Zfp259, Similar to zinc finger protein (Predicted), Rattus norvegicus [D3ZWN1]

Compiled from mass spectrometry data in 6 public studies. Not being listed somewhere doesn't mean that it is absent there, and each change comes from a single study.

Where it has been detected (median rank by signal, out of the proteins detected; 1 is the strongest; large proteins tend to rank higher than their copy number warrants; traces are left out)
- spermatids	no. 1600 of 4200 (1 study)
- spermatocytes	no. 1700 of 4300 (1 study)
- oligodendrocyte precursor cells	no. 1800 of 3400 (1 study)
- neurointermediate lobe of pituitary	no. 2800 of 7800 (1 study)
- cardiomyocytes	no. 2300 of 5500 (1 study)
- Sertoli cells	no. 2900 of 4400 (1 study)
- right atrium	no. 4000 of 5700 (1 study)

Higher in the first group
- Tbx18 transduction vs GFP transduction — neonatal rat ventricular myocytes in culture — 1.3-fold (n=5)